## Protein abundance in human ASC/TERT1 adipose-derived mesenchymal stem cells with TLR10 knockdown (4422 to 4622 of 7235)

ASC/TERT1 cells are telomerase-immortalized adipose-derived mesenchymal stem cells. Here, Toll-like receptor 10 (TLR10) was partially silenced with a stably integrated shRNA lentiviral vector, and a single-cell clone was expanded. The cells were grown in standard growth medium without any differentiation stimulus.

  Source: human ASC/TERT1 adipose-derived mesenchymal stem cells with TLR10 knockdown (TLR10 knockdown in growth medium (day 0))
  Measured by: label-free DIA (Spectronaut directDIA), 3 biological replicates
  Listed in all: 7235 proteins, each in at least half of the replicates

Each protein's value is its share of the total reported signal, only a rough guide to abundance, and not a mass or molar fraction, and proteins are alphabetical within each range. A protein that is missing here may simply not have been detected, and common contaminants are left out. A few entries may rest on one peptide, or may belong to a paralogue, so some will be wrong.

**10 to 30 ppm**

| Symbol | Name |
| --- | --- |
| AACS | Acetoacetyl-CoA synthetase |
| AFDN | Afadin |
| AKR1C3 | Aldo-keto reductase family 1 member C3 |
| ANKRD13A | Ankyrin repeat domain-containing protein 13A |
| AQR | RNA helicase aquarius |
| ARL8A | ADP-ribosylation factor-like protein 8A |
| ARMC6 | Armadillo repeat-containing protein 6 |
| ARMC9 | LisH domain-containing protein ARMC9 |
| ARMH3 | Armadillo-like helical domain-containing protein 3 |
| ATAD3B | ATPase family AAA domain-containing protein 3B |
| ATL2 | Atlastin-2 |
| ATRX | Transcriptional regulator ATRX |
| AUH | Methylglutaconyl-CoA hydratase, mitochondrial |
| B3GLCT | Beta-1,3-glucosyltransferase |
| BUD23 | 18S rRNA (guanine-N(7))-methyltransferase |
| C1orf174 | UPF0688 protein C1orf174 |
| C2CD2 | C2 domain-containing protein 2 |
| C6orf47 | Uncharacterized protein C6orf47 |
| CAPN5 | Calpain-5 |
| CBLB | E3 ubiquitin-protein ligase CBL-B |
| CCN1 | CCN family member 1 |
| CCNK | Cyclin-K |
| CDK16 | Cyclin-dependent kinase 16 |
| CEP44 | Centrosomal protein of 44 kDa |
| CFAP36 | Cilia- and flagella-associated protein 36 |
| CHPF2 | Chondroitin sulfate glucuronyltransferase |
| CISD2 | CDGSH iron-sulfur domain-containing protein 2 |
| CKB | Creatine kinase B-type |
| CLIC2 | Chloride intracellular channel protein 2 |
| CLP1 | Polyribonucleotide 5'-hydroxyl-kinase Clp1 |
| CNTRL | Centriolin |
| COQ5 | 2-methoxy-6-polyprenyl-1,4-benzoquinol methylase, mitochondrial |
| COQ9 | Ubiquinone biosynthesis protein COQ9, mitochondrial |
| COX19 | Cytochrome c oxidase assembly protein COX19 |
| CRLF1 | Cytokine receptor-like factor 1 |
| CUSTOS | Protein CUSTOS |
| CWC15 | Spliceosome-associated protein CWC15 homolog |
| CXorf38 | Uncharacterized protein CXorf38 |
| DCP1A | mRNA-decapping enzyme 1A |
| DCTN6 | Dynactin subunit 6 |
| DDX52 | Probable ATP-dependent RNA helicase DDX52 |
| DHRSX | Polyprenol dehydrogenase |
| DHTKD1 | 2-oxoadipate dehydrogenase complex component E1 |
| DMD | Dystrophin |
| DNAJC21 | DnaJ homolog subfamily C member 21 |
| DPH6 | Diphthine--ammonia ligase |
| DPP8 | Dipeptidyl peptidase 8 |
| DPY19L4 | Probable C-mannosyltransferase DPY19L4 |
| DPYD | Dihydropyrimidine dehydrogenase [NADP(+)] |
| E2F5 | Transcription factor E2F5 |
| EARS2 | Nondiscriminating glutamyl-tRNA synthetase EARS2, mitochondrial |
| EEF1AKMT1 | EEF1A lysine methyltransferase 1 |
| EFL1 | Elongation factor-like GTPase 1 |
| ESF1 | ESF1 homolog |
| EXD2 | Exonuclease 3'-5' domain-containing protein 2 |
| FAM8A1 | Protein FAM8A1 |
| FBXL20 | F-box/LRR-repeat protein 20 |
| FHIP2A | FHF complex subunit HOOK interacting protein 2A |
| FMC1 | Protein FMC1 homolog |
| FNBP1L | Formin-binding protein 1-like |
| FOXRED1 | FAD-dependent oxidoreductase domain-containing protein 1 |
| GABARAP | Gamma-aminobutyric acid receptor-associated protein |
| GDAP2 | Ganglioside-induced differentiation-associated protein 2 |
| GEM | GTP-binding protein GEM |
| GGA2 | ADP-ribosylation factor-binding protein GGA2 |
| GNL2 | Nucleolar GTP-binding protein 2 |
| GOLT1B | Vesicle transport protein GOT1B |
| GPM6B | Neuronal membrane glycoprotein M6-b |
| GPR180 | Integral membrane protein GPR180 |
| GSTT2/GSTT2B | Glutathione S-transferase theta-2 |
| HAUS4 | HAUS augmin-like complex subunit 4 |
| HDGFL3 | Hepatoma-derived growth factor-related protein 3 |
| HECW2 | E3 ubiquitin-protein ligase HECW2 |
| HEMK2 | Methyltransferase HEMK2 |
| HNRNPLL | Heterogeneous nuclear ribonucleoprotein L-like |
| HYCC1 | Hyccin |
| IFRD2 | Interferon-related developmental regulator 2 |
| IL6ST | Interleukin-6 receptor subunit beta |
| IMPACT | Protein IMPACT |
| INPP5F | Phosphatidylinositide phosphatase SAC2 |
| IRF2BPL | Probable E3 ubiquitin-protein ligase IRF2BPL |
| ITPR3 | Inositol 1,4,5-trisphosphate-gated calcium channel ITPR3 |
| JAGN1 | Protein jagunal homolog 1 |
| KIAA1217 | Sickle tail protein homolog |
| KIF1C | Kinesin-like protein KIF1C |
| KRAS | GTPase KRas |
| LAMA5 | Laminin subunit alpha-5 |
| LPCAT4 | Lysophospholipid acyltransferase LPCAT4 |
| MAPKAPK3 | MAP kinase-activated protein kinase 3 |
| MBD2 | Methyl-CpG-binding domain protein 2 |
| MBTPS2 | Membrane-bound transcription factor site-2 protease |
| MED17 | Mediator of RNA polymerase II transcription subunit 17 |
| METTL13 | eEF1A lysine and N-terminal methyltransferase |
| Mgu | Uroporphyrinogen-III synthase |
| MICU1 | Calcium uptake protein 1, mitochondrial |
| MPHOSPH6 | M-phase phosphoprotein 6 |
| MPP1 | 55 kDa erythrocyte membrane protein |
| MRFAP1 | MORF4 family-associated protein 1 |
| MRPL40 | Large ribosomal subunit protein mL40 |
| MSI2 | RNA-binding protein Musashi homolog 2 |
| MZT2B | Mitotic-spindle organizing protein 2B |
| NADSYN1 | Glutamine-dependent NAD(+) synthetase |
| NAF1 | H/ACA ribonucleoprotein complex non-core subunit NAF1 |
| NBN | Nibrin |
| NBPF26/NBPF9/NBPF14 | NBPF family member NBPF26 |
| NCK2 | Cytoplasmic protein NCK2 |
| NCOA7 | Nuclear receptor coactivator 7 |
| NDUFA6 | NADH dehydrogenase [ubiquinone] 1 alpha subcomplex subunit 6 |
| NEK6 | Serine/threonine-protein kinase Nek6 |
| NIPSNAP3A | Protein NipSnap homolog 3A |
| NISCH | Nischarin |
| NMNAT1 | Nicotinamide/nicotinic acid mononucleotide adenylyltransferase 1 |
| OCRL | Inositol polyphosphate 5-phosphatase OCRL |
| PALS1 | Protein PALS1 |
| PDHA2 | Pyruvate dehydrogenase E1 component subunit alpha, testis-specific form, mitochondrial |
| PFKFB4 | 6-phosphofructo-2-kinase/fructose-2,6-bisphosphatase 4 |
| PHAF1 | Phagosome assembly factor 1 |
| PHF1 | PHD finger protein 1 |
| PHF6 | PHD finger protein 6 |
| PIP5K1A | Phosphatidylinositol 4-phosphate 5-kinase type-1 alpha |
| PLAUR | Urokinase plasminogen activator surface receptor |
| PLEKHF1 | Pleckstrin homology domain-containing family F member 1 |
| PLSCR3 | Phospholipid scramblase 3 |
| PLXNA3 | Plexin-A3 |
| PNPLA8 | Calcium-independent phospholipase A2-gamma |
| POGZ | Pogo transposable element with ZNF domain |
| POLD1 | DNA polymerase delta catalytic subunit |
| POLR1B | DNA-directed RNA polymerase I subunit RPA2 |
| POTEF | POTE ankyrin domain family member F |
| PPP2R5A | Serine/threonine-protein phosphatase 2A 56 kDa regulatory subunit alpha isoform |
| PREX1 | Phosphatidylinositol 3,4,5-trisphosphate-dependent Rac exchanger 1 protein |
| PRKACA | cAMP-dependent protein kinase catalytic subunit alpha |
| PRKAG2 | 5'-AMP-activated protein kinase subunit gamma-2 |
| PRXL2A | Peroxiredoxin-like 2A |
| PSME4 | Proteasome activator complex subunit 4 |
| PTTG1IP | Pituitary tumor-transforming gene 1 protein-interacting protein |
| Q6ZSR9 | Uncharacterized protein FLJ45252 |
| QTRT2 | Queuine tRNA-ribosyltransferase accessory subunit 2 |
| RAB27A | Ras-related protein Rab-27A |
| RAX | Retinal homeobox protein Rx |
| RBBP6 | E3 ubiquitin-protein ligase RBBP6 |
| RBM5 | RNA-binding protein 5 |
| RNF113A | E3 ubiquitin-protein ligase RNF113A |
| RNF149 | E3 ubiquitin-protein ligase RNF149 |
| RNF220 | E3 ubiquitin-protein ligase RNF220 |
| RNF7 | RING-box protein 2 |
| RPAIN | RPA-interacting protein |
| RPS19BP1 | Active regulator of SIRT1 |
| RUFY3 | Protein RUFY3 |
| RXRA | Retinoic acid receptor RXR-alpha |
| SAT2 | Thialysine N-epsilon-acetyltransferase |
| SESTD1 | SEC14 domain and spectrin repeat-containing protein 1 |
| SFXN4 | Sideroflexin-4 |
| SIPA1L1 | Signal-induced proliferation-associated 1-like protein 1 |
| SLC25A20 | Mitochondrial carnitine/acylcarnitine carrier protein |
| SLC25A46 | Mitochondrial outer membrane protein SLC25A46 |
| SLC30A9 | Proton-coupled zinc antiporter SLC30A9, mitochondrial |
| SLC67A1 | Solute carrier family 67 member A1 |
| SLC9A1 | Sodium/hydrogen exchanger 1 |
| SMARCA4 | SWI/SNF-related matrix-associated actin-dependent regulator of chromatin subfamily A member 4 |
| SMG1 | Serine/threonine-protein kinase SMG1 |
| SMIM12 | Small integral membrane protein 12 |
| SP1 | Transcription factor Sp1 |
| SPG7 | Mitochondrial inner membrane m-AAA protease component paraplegin |
| SRA1 | Steroid receptor RNA activator 1 |
| SSBP2 | Single-stranded DNA-binding protein 2 |
| STK26 | Serine/threonine-protein kinase 26 |
| STK38L | Serine/threonine-protein kinase 38-like |
| SUDS3 | Sin3 histone deacetylase corepressor complex component SDS3 |
| TAF10 | Transcription initiation factor TFIID subunit 10 |
| TAF7 | Transcription initiation factor TFIID subunit 7 |
| TANC1 | Protein TANC1 |
| TCEAL3 | Transcription elongation factor A protein-like 3 |
| TCEANC2 | Transcription elongation factor A N-terminal and central domain-containing protein 2 |
| TMA16 | Translation machinery-associated protein 16 |
| TMCO1 | Calcium load-activated calcium channel |
| TMEM106B | Transmembrane protein 106B |
| TMEM128 | Transmembrane protein 128 |
| TMEM35A | Novel acetylcholine receptor chaperone |
| TMOD2 | Tropomodulin-2 |
| TMUB2 | Transmembrane and ubiquitin-like domain-containing protein 2 |
| TMX2 | Thioredoxin-related transmembrane protein 2 |
| TOX4 | TOX high mobility group box family member 4 |
| TPCN1 | Two pore channel protein 1 |
| TRAFD1 | TRAF-type zinc finger domain-containing protein 1 |
| TRAPPC12 | Trafficking protein particle complex subunit 12 |
| TRAPPC13 | Trafficking protein particle complex subunit 13 |
| TRIM38 | E3 ubiquitin-protein ligase TRIM38 |
| TRMT11 | tRNA (guanine(10)-N(2))-methyltransferase TRMT11 |
| UBTD1 | Ubiquitin domain-containing protein 1 |
| USF2 | Upstream stimulatory factor 2 |
| USP36 | Ubiquitin carboxyl-terminal hydrolase 36 |
| UST | Uronyl 2-sulfotransferase |
| VPS26C | Vacuolar protein sorting-associated protein 26C |
| VPS41 | Vacuolar protein sorting-associated protein 41 homolog |
| WAC | WW domain-containing adapter protein with coiled-coil |
| WARS2 | Tryptophan--tRNA ligase, mitochondrial |
| WFS1 | Wolframin |
| YTHDC1 | YTH domain-containing protein 1 |
| ZFYVE1 | Zinc finger FYVE domain-containing protein 1 |
| ZNG1B/ZNG1A | Zinc-regulated GTPase metalloprotein activator 1B |